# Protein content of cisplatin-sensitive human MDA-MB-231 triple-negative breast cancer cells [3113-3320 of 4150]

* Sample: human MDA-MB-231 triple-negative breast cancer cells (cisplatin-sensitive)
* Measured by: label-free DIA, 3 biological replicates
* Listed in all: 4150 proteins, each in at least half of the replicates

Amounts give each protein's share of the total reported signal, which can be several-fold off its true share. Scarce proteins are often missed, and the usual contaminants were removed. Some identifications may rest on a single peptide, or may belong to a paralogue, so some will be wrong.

| gene name | protein name | abundance (ppm) | seen in |
| --- | --- | --- | --- |
| RCHY1 | RING finger and CHY zinc finger domain-containing protein 1 | 23 | 3/3 |
| CCNT1 | Cyclin-T1 | 23 | 3/3 |
| DHX38 | Pre-mRNA-splicing factor ATP-dependent RNA helicase PRP16 | 23 | 3/3 |
| FRMD4A | FERM domain-containing protein 4A | 23 | 3/3 |
| PRIM1 | DNA primase small subunit | 23 | 3/3 |
| BCAR1 | Breast cancer anti-estrogen resistance protein 1 | 23 | 3/3 |
| RPP25L | Ribonuclease P protein subunit p25-like protein | 23 | 3/3 |
| ZNF598 | E3 ubiquitin-protein ligase ZNF598 | 23 | 3/3 |
| RBM6 | RNA-binding protein 6 | 22 | 3/3 |
| HEBP1 | Heme-binding protein 1 | 22 | 3/3 |
| LRRC58 | Leucine-rich repeat-containing protein 58 | 22 | 3/3 |
| MTARC1 | Mitochondrial amidoxime-reducing component 1 | 22 | 3/3 |
| COIL | Coilin | 22 | 3/3 |
| SLC4A1AP | Kanadaptin | 22 | 3/3 |
| TRAPPC6B | Trafficking protein particle complex subunit 6B | 22 | 3/3 |
| PAPOLA | Poly(A) polymerase alpha | 22 | 3/3 |
| ENDOG | Endonuclease G, mitochondrial | 22 | 3/3 |
| AP1S2 | AP-1 complex subunit sigma-2 | 22 | 3/3 |
| SLC25A10 | Mitochondrial dicarboxylate carrier | 22 | 3/3 |
| RAB8B | Ras-related protein Rab-8B | 22 | 3/3 |
| AGPAT1 | 1-acyl-sn-glycerol-3-phosphate acyltransferase alpha | 22 | 3/3 |
| SESTD1 | SEC14 domain and spectrin repeat-containing protein 1 | 22 | 3/3 |
| DDR2 | Discoidin domain-containing receptor 2 | 22 | 3/3 |
| PEAK1 | Inactive tyrosine-protein kinase PEAK1 | 22 | 3/3 |
| HMGCL | Hydroxymethylglutaryl-CoA lyase, mitochondrial | 22 | 3/3 |
| SLC25A32 | Solute carrier family 25 member 32 | 22 | 3/3 |
| KIF1B | Kinesin-like protein KIF1B | 22 | 3/3 |
| SPRYD4 | SPRY domain-containing protein 4 | 22 | 3/3 |
| COMMD9 | COMM domain-containing protein 9 | 22 | 3/3 |
| ARMC6 | Armadillo repeat-containing protein 6 | 22 | 3/3 |
| FYTTD1 | UAP56-interacting factor | 22 | 3/3 |
| ELAC2 | Zinc phosphodiesterase ELAC protein 2 | 22 | 3/3 |
| PDCL | Phosducin-like protein | 22 | 3/3 |
| NDUFA11 | NADH dehydrogenase [ubiquinone] 1 alpha subcomplex subunit 11 | 22 | 3/3 |
| COL4A2 | Collagen alpha-2(IV) chain | 22 | 3/3 |
| VCPIP1 | Deubiquitinating protein VCPIP1 | 22 | 3/3 |
| PHIP | PH-interacting protein | 22 | 3/3 |
| SYF2 | Pre-mRNA-splicing factor SYF2 | 22 | 3/3 |
| UBAP2 | Ubiquitin-associated protein 2 | 22 | 3/3 |
| POLR1B | DNA-directed RNA polymerase I subunit RPA2 | 22 | 3/3 |
| MCAM | Cell surface glycoprotein MUC18 | 22 | 3/3 |
| AARSD1 | Alanyl-tRNA editing protein Aarsd1 | 22 | 2/3 |
| MOV10 | Helicase MOV-10 | 22 | 3/3 |
| CAB39L | Calcium-binding protein 39-like | 22 | 3/3 |
| RBM42 | RNA-binding protein 42 | 22 | 3/3 |
| TBC1D10A | TBC1 domain family member 10A | 22 | 3/3 |
| BAG4 | BAG family molecular chaperone regulator 4 | 22 | 3/3 |
| USP8 | Ubiquitin carboxyl-terminal hydrolase 8 | 22 | 3/3 |
| PHF23 | PHD finger protein 23 | 22 | 3/3 |
| EFEMP1 | EGF-containing fibulin-like extracellular matrix protein 1 | 22 | 3/3 |
| NBAS | NBAS subunit of NRZ tethering complex | 22 | 3/3 |
| POLB | DNA polymerase beta | 22 | 3/3 |
| UTP14C | U3 small nucleolar RNA-associated protein 14 homolog C | 22 | 3/3 |
| SPART | Spartin | 22 | 3/3 |
| IFT22 | Intraflagellar transport protein 22 homolog | 22 | 3/3 |
| SLFN5/SLFN13/SLFN11 | Schlafen family member 5 | 22 | 3/3 |
| MSTO1 | Protein misato homolog 1 | 22 | 3/3 |
| PMVK | Phosphomevalonate kinase | 22 | 3/3 |
| STX4 | Syntaxin-4 | 22 | 3/3 |
| DST | Dystonin | 22 | 3/3 |
| MED23 | Mediator of RNA polymerase II transcription subunit 23 | 22 | 3/3 |
| EGLN1 | Egl nine homolog 1 | 22 | 3/3 |
| PPIL2 | RING-type E3 ubiquitin-protein ligase PPIL2 | 22 | 3/3 |
| COG4 | Conserved oligomeric Golgi complex subunit 4 | 22 | 3/3 |
| RAB12 | Ras-related protein Rab-12 | 22 | 3/3 |
| SLC20A1 | Sodium-dependent phosphate transporter 1 | 22 | 3/3 |
| EXOC2 | Exocyst complex component 2 | 22 | 3/3 |
| SCAMP2 | Secretory carrier-associated membrane protein 2 | 21 | 3/3 |
| SOAT1 | Sterol O-acyltransferase 1 | 21 | 3/3 |
| PLCL2 | Inactive phospholipase C-like protein 2 | 21 | 3/3 |
| ZC3HC1 | Zinc finger C3HC-type protein 1 | 21 | 3/3 |
| ORMDL1 | ORM1-like protein 1 | 21 | 3/3 |
| ALDH6A1 | Methylmalonate-semialdehyde/malonate-semialdehyde dehydrogenase [acylating], mitochondrial | 21 | 3/3 |
| MED10 | Mediator of RNA polymerase II transcription subunit 10 | 21 | 3/3 |
| ZC3H4 | Zinc finger CCCH domain-containing protein 4 | 21 | 3/3 |
| NCAPG2 | Condensin-2 complex subunit G2 | 21 | 3/3 |
| RAI14 | Ankycorbin | 21 | 3/3 |
| TOE1 | Target of EGR1 protein 1 | 21 | 3/3 |
| NFATC4 | Nuclear factor of activated T-cells, cytoplasmic 4 | 21 | 3/3 |
| PPP1R18 | Phostensin | 21 | 3/3 |
| ARHGAP45 | Rho GTPase-activating protein 45 | 21 | 3/3 |
| LARS2 | Leucine--tRNA ligase, mitochondrial | 21 | 3/3 |
| CCS | Copper chaperone for superoxide dismutase | 21 | 3/3 |
| GAPDHS | Glyceraldehyde-3-phosphate dehydrogenase, testis-specific | 21 | 3/3 |
| EIF4G3 | Eukaryotic translation initiation factor 4 gamma 3 | 21 | 3/3 |
| DUSP12 | Dual specificity protein phosphatase 12 | 21 | 3/3 |
| DLG1 | Disks large homolog 1 | 21 | 3/3 |
| SEC16A | Protein transport protein Sec16A | 21 | 3/3 |
| DHCR7 | 7-dehydrocholesterol reductase | 21 | 3/3 |
| EIF1AD | Probable RNA-binding protein EIF1AD | 21 | 3/3 |
| STARD13 | StAR-related lipid transfer protein 13 | 21 | 3/3 |
| GOLPH3 | Golgi phosphoprotein 3 | 21 | 3/3 |
| LRCH4 | Leucine-rich repeat and calponin homology domain-containing protein 4 | 21 | 3/3 |
| ZNF384 | Zinc finger protein 384 | 21 | 3/3 |
| NFYC | Nuclear transcription factor Y subunit gamma | 21 | 2/3 |
| TBC1D5 | TBC1 domain family member 5 | 21 | 3/3 |
| EIF4A2 | Eukaryotic initiation factor 4A-II | 21 | 3/3 |
| COG2 | Conserved oligomeric Golgi complex subunit 2 | 21 | 3/3 |
| KIN | DNA/RNA-binding protein KIN17 | 21 | 3/3 |
| PUM2 | Pumilio homolog 2 | 21 | 3/3 |
| RBM4 | RNA-binding protein 4 | 21 | 3/3 |
| NAA38 | N-alpha-acetyltransferase 38, NatC auxiliary subunit | 21 | 3/3 |
| TBRG4 | FAST kinase domain-containing protein 4 | 21 | 3/3 |
| TNPO2 | Transportin-2 | 21 | 3/3 |
| PARD3 | Partitioning defective 3 homolog | 21 | 3/3 |
| SZRD1 | SUZ RNA-binding domain-containing | 21 | 3/3 |
| NPEPL1 | Probable aminopeptidase NPEPL1 | 21 | 3/3 |
| LAMTOR3 | Ragulator complex protein LAMTOR3 | 21 | 3/3 |
| FNDC3B | Fibronectin type III domain-containing protein 3B | 21 | 3/3 |
| B4GAT1 | Beta-1,4-glucuronyltransferase 1 | 21 | 3/3 |
| CCDC51 | Mitochondrial potassium channel | 21 | 3/3 |
| PTPRE | Receptor-type tyrosine-protein phosphatase epsilon | 21 | 3/3 |
| TUSC3 | Dolichyl-diphosphooligosaccharide--protein glycosyltransferase subunit TUSC3 | 21 | 2/3 |
| TRIM32 | E3 ubiquitin-protein ligase TRIM32 | 21 | 3/3 |
| UQCR11 | Cytochrome b-c1 complex subunit 10 | 21 | 3/3 |
| POLR2G | DNA-directed RNA polymerase II subunit RPB7 | 21 | 3/3 |
| LEMD3 | Inner nuclear membrane protein Man1 | 21 | 3/3 |
| SLC4A2 | Anion exchange protein 2 | 21 | 3/3 |
| NEK9 | Serine/threonine-protein kinase Nek9 | 21 | 3/3 |
| EXOC6 | Exocyst complex component 6 | 21 | 3/3 |
| DHPS | Deoxyhypusine synthase | 21 | 3/3 |
| MAN1A2 | Mannosyl-oligosaccharide 1,2-alpha-mannosidase IB | 21 | 3/3 |
| TTC1 | Tetratricopeptide repeat protein 1 | 21 | 3/3 |
| VPS33A | Vacuolar protein sorting-associated protein 33A | 20 | 3/3 |
| NAA10 | N-alpha-acetyltransferase 10 | 20 | 3/3 |
| MRRF | Ribosome-recycling factor, mitochondrial | 20 | 3/3 |
| ARFGEF2 | Brefeldin A-inhibited guanine nucleotide-exchange protein 2 | 20 | 3/3 |
| TOR1AIP1 | Torsin-1A-interacting protein 1 | 20 | 3/3 |
| CDR2L | Cerebellar degeneration-related protein 2-like | 20 | 2/3 |
| NAGLU | Alpha-N-acetylglucosaminidase | 20 | 3/3 |
| FBLIM1 | Filamin-binding LIM protein 1 | 20 | 3/3 |
| PCCB | Propionyl-CoA carboxylase beta chain, mitochondrial | 20 | 3/3 |
| FAM168A | Protein FAM168A | 20 | 3/3 |
| ARHGAP35 | Rho GTPase-activating protein 35 | 20 | 3/3 |
| WDR37 | WD repeat-containing protein 37 | 20 | 3/3 |
| TOP3B | DNA topoisomerase 3-beta-1 | 20 | 3/3 |
| RMDN3 | Regulator of microtubule dynamics protein 3 | 20 | 3/3 |
| REPS1 | RalBP1-associated Eps domain-containing protein 1 | 20 | 3/3 |
| PSEN1/PSEN2 | Presenilin-1 | 20 | 2/3 |
| PBX1 | Pre-B-cell leukemia transcription factor 1 | 20 | 3/3 |
| MATN2 | Matrilin-2 | 20 | 3/3 |
| SH2B1 | SH2B adapter protein 1 | 20 | 3/3 |
| MIA3 | Transport and Golgi organization protein 1 homolog | 20 | 3/3 |
| UTP25 | U3 small nucleolar RNA-associated protein 25 homolog | 20 | 3/3 |
| PPIL4 | Peptidyl-prolyl cis-trans isomerase-like 4 | 20 | 3/3 |
| NQO2 | Ribosyldihydronicotinamide dehydrogenase [quinone] | 20 | 3/3 |
| ANAPC7 | Anaphase-promoting complex subunit 7 | 20 | 3/3 |
| NOTCH2 | Neurogenic locus notch homolog protein 2 | 20 | 3/3 |
| ZZEF1 | Zinc finger ZZ-type and EF-hand domain-containing protein 1 | 20 | 3/3 |
| NIPSNAP3A | Protein NipSnap homolog 3A | 20 | 3/3 |
| DNAAF10 | Dynein axonemal assembly factor 10 | 20 | 3/3 |
| MRPL55 | Large ribosomal subunit protein mL55 | 20 | 3/3 |
| STAU1 | Double-stranded RNA-binding protein Staufen homolog 1 | 20 | 3/3 |
| HSP90B2P | Putative endoplasmin-like protein | 20 | 3/3 |
| SERPINB8 | Serpin B8 | 20 | 3/3 |
| MRM3 | rRNA methyltransferase 3, mitochondrial | 20 | 3/3 |
| GINS3 | DNA replication complex GINS protein PSF3 | 20 | 3/3 |
| PHF10 | PHD finger protein 10 | 20 | 3/3 |
| SMN1 | Survival motor neuron protein | 20 | 3/3 |
| TARBP1 | tRNA (guanosine(18)-2'-O)-methyltransferase TARBP1 | 20 | 2/3 |
| OPTN | Optineurin | 20 | 3/3 |
| GALNT1 | Polypeptide N-acetylgalactosaminyltransferase 1 | 20 | 3/3 |
| PREPL | Prolyl endopeptidase-like | 20 | 3/3 |
| RSRC2 | Arginine/serine-rich coiled-coil protein 2 | 20 | 3/3 |
| ROCK1 | Rho-associated protein kinase 1 | 20 | 3/3 |
| PARN | Poly(A)-specific ribonuclease PARN | 20 | 3/3 |
| PKN1 | Serine/threonine-protein kinase N1 | 20 | 3/3 |
| LTBP3 | Latent-transforming growth factor beta-binding protein 3 | 20 | 3/3 |
| USE1 | Vesicle transport protein USE1 | 20 | 3/3 |
| TRADD | Tumor necrosis factor receptor type 1-associated DEATH domain protein | 20 | 3/3 |
| RO60 | RNA-binding protein RO60 | 20 | 3/3 |
| PTPRA | Receptor-type tyrosine-protein phosphatase alpha | 20 | 3/3 |
| ACBD6 | Acyl-CoA-binding domain-containing protein 6 | 20 | 3/3 |
| CMYA5 | Cardiomyopathy-associated protein 5 | 20 | 3/3 |
| TRIO | Triple functional domain protein | 20 | 3/3 |
| PEX11B | Peroxisomal membrane protein 11B | 20 | 3/3 |
| NOL11 | Nucleolar protein 11 | 20 | 3/3 |
| ARIH2 | E3 ubiquitin-protein ligase ARIH2 | 20 | 3/3 |
| SPEN | Msx2-interacting protein | 19 | 3/3 |
| PDS5A | Sister chromatid cohesion protein PDS5 homolog A | 19 | 3/3 |
| STAT2 | Signal transducer and activator of transcription 2 | 19 | 3/3 |
| SUMF1 | Formylglycine-generating enzyme | 19 | 3/3 |
| NEDD1 | Protein NEDD1 | 19 | 3/3 |
| TACO1 | Translational activator of cytochrome c oxidase 1 | 19 | 3/3 |
| NDEL1 | Nuclear distribution protein nudE-like 1 | 19 | 3/3 |
| PSMG1 | Proteasome assembly chaperone 1 | 19 | 3/3 |
| TARBP2 | RISC-loading complex subunit TARBP2 | 19 | 3/3 |
| NEO1 | Neogenin | 19 | 3/3 |
| EML3 | Echinoderm microtubule-associated protein-like 3 | 19 | 3/3 |
| ITSN1 | Intersectin-1 | 19 | 3/3 |
| YAP1 | Transcriptional coactivator YAP1 | 19 | 3/3 |
| SMAP | Small acidic protein | 19 | 3/3 |
| ATP2B2 | Plasma membrane calcium-transporting ATPase 2 | 19 | 3/3 |
| PPP2R2D | Serine/threonine-protein phosphatase 2A 55 kDa regulatory subunit B delta isoform | 19 | 3/3 |
| CIAO3 | Cytosolic iron-sulfur assembly component 3 | 19 | 2/3 |
| TARS3 | Threonine--tRNA ligase 2, cytoplasmic | 19 | 3/3 |
| ATN1 | Atrophin-1 | 19 | 3/3 |
| SNRNP27 | U4/U6.U5 small nuclear ribonucleoprotein 27 kDa protein | 19 | 3/3 |
| NBN | Nibrin | 19 | 3/3 |
| MAEA | E3 ubiquitin-protein transferase MAEA | 19 | 3/3 |
| GLB1/GLB1L | Beta-galactosidase | 19 | 3/3 |
| RNF40 | E3 ubiquitin-protein ligase BRE1B | 19 | 3/3 |
| SKIC2 | Superkiller complex protein 2 | 19 | 3/3 |
| NADK | NAD kinase | 19 | 3/3 |
| MIER1 | Mesoderm induction early response protein 1 | 19 | 3/3 |
| BCCIP | BRCA2 and CDKN1A-interacting protein | 19 | 3/3 |
| CCDC86 | Coiled-coil domain-containing protein 86 | 19 | 3/3 |
| POLE4 | DNA polymerase epsilon subunit 4 | 19 | 3/3 |